**Galactose 1-phosphate**

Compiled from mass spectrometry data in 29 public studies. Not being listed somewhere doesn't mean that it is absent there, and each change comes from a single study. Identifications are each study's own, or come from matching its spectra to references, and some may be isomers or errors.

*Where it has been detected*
liver (Mus musculus)  3 studies
feces (Homo sapiens)  2 studies
right ventricle (Rattus norvegicus)  2 studies
edible part (Allium cepa)  1 study
edible part (Beta vulgaris)  1 study
L1 larva (Caenorhabditis elegans)  1 study
milk (Capra hircus)  1 study
edible part (Capsicum annuum)  1 study
brain (Danio rerio)  1 study
eye (Danio rerio)  1 study
fin (Danio rerio)  1 study
heart (Danio rerio)  1 study
intestine (Danio rerio)  1 study
liver (Danio rerio)  1 study
muscle (Danio rerio)  1 study
blood serum (Danio rerio)  1 study
edible part (Daucus carota)  1 study
edible part (Fragaria x ananassa)  1 study
melanoma cells (Homo sapiens)  1 study
HepG2 cells (Homo sapiens)  1 study
liver (Homo sapiens)  1 study
urine (Homo sapiens)  1 study
blood serum (Homo sapiens)  1 study
rectal tumor (Homo sapiens)  1 study
lymphoblastoid cell lines (Homo sapiens)  1 study
iPSC-derived forebrain neurons (Homo sapiens)  1 study
iPSC-derived forebrain excitatory neurons (Homo sapiens)  1 study
glioma stem cells (Homo sapiens)  1 study
edible part (Lactuca sativa)  1 study
edible part (Malus domestica)  1 study
podocytes (Mus musculus)  1 study
kidney (Mus musculus)  1 study
heart (Mus musculus)  1 study
colon mucosa (Mus musculus)  1 study
brown adipose tissue (Mus musculus)  1 study
gastrocnemius muscle (Mus musculus)  1 study
edible part (Musa acuminata)  1 study
edible part (Ocimum basilicum)  1 study
edible part (Prunus persica)  1 study
liver (Rattus norvegicus)  1 study
hippocampus (Rattus norvegicus)  1 study
cerebral cortex (Rattus norvegicus)  1 study
right atrium (Rattus norvegicus)  1 study
edible part (Solanum lycopersicum)  1 study
edible part (Solanum tuberosum)  1 study
edible part (Spinacia oleracea)  1 study
edible part (Zea mays)  1 study

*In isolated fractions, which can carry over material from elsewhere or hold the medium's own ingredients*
cultured cells, culture medium (Acutalibacter muris)  1 study
cultured cells, culture medium (Akkermansia muciniphila)  1 study
cultured cells, culture medium (Bacteroides caecimuris)  1 study
cultured cells, culture medium (Bifidobacterium animalis)  1 study
cultured cells, culture medium (Blautia coccoides)  1 study
cultured cells, culture medium (Clostridium innocuum)  1 study
cultured cells, culture medium (Enterococcus faecalis)  1 study
cultured cells, culture medium (Flavonifractor plautii)  1 study
cultured cells, culture medium (Limosilactobacillus reuteri)  1 study
cultured cells, culture medium (Muribaculum intestinale)  1 study
cultured cells, culture medium (Turicimonas muris)  1 study

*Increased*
serum of patients tested for SARS-CoV-2; mild COVID-19 vs SARS-CoV-2 negative: 2.4x (n=17)
serum of patients tested for SARS-CoV-2; severe COVID-19 vs SARS-CoV-2 negative: 1.8x (n=15)
brain cortex of rats; post-stroke depression model vs sham operation: 1.8x (n=6)
culture supernatant of Clostridium innocuum grown anaerobically in modified BHI broth vs uninoculated modified BHI broth processed like culture supernatants; Clostridium innocuum culture vs uninoculated medium: 2.4x (n=4)
culture supernatant of Lactobacillus reuteri grown anaerobically in modified BHI broth vs uninoculated modified BHI broth processed like culture supernatants; Limosilactobacillus reuteri culture vs uninoculated medium: 3.3x (n=4)
culture supernatant of Akkermansia muciniphila grown anaerobically in modified BHI broth vs uninoculated modified BHI broth processed like culture supernatants; Akkermansia muciniphila culture vs uninoculated medium: 2.3x (n=4)
liver of adult male and female C57BL/6J mice; high-fat diet vs normal chow diet: 2x (n=39)

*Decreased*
culture supernatant of Enterocloster clostridioformis grown anaerobically in modified BHI broth vs uninoculated modified BHI broth processed like culture supernatants; Enterocloster clostridioformis culture vs uninoculated medium: 25x (n=4)